CHLRE_10g419950v5, SAM domain-containing protein in Chlamydomonas reinhardtii

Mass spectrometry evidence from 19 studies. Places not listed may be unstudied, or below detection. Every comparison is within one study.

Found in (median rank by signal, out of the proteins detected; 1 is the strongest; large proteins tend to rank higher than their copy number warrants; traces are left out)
• cultured cells	no. 1100 of 2600 (17 studies, middle half 870 to 1300)

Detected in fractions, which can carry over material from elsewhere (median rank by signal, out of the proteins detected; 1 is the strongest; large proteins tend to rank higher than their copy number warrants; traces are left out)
• cultured cells, lipid droplets	no. 26 of 390 (1 study)
• cultured cells, extracellular vesicles	no. 280 of 1400 (1 study)

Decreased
• Chlamydomonas reinhardtii cells grown photoautotrophically in TP medium (strains CC-124, CC-125 and CC-4375 IFT46::YFP); high light for 24 h vs normal light: 1.6-fold (n=12)